Danio rerio cdc42l, Cell division control protein 42 homolog [Q7ZUQ1]

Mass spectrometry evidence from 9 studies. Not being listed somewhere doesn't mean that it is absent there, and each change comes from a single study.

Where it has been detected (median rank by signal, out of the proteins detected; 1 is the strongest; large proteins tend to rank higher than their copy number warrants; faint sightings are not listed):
- PAC2 cells | no. 520 of 6400 (1 study)
- endothelial cells | no. 340 of 2000 (1 study)
- atrium | no. 960 of 5300 (1 study)
- ventricle | no. 1100 of 5000 (1 study)
- larval trunk | no. 1300 of 5700 (1 study)
- embryo | no. 1100 of 3800 (1 study)
- eye | no. 760 of 1700 (2 studies, 390 to 1100)
- sperm | no. 1500 of 4700 (1 study)

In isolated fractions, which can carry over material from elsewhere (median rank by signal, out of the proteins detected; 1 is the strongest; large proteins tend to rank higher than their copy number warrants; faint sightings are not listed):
- lens, nucleus | no. 160 of 1500 (1 study)
- lens, cortex | no. 310 of 1600 (1 study)

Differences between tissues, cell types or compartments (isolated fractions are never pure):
- lens of adult wild-type AB zebrafish; lens nucleus vs lens cortex: 2.6x higher (n=3)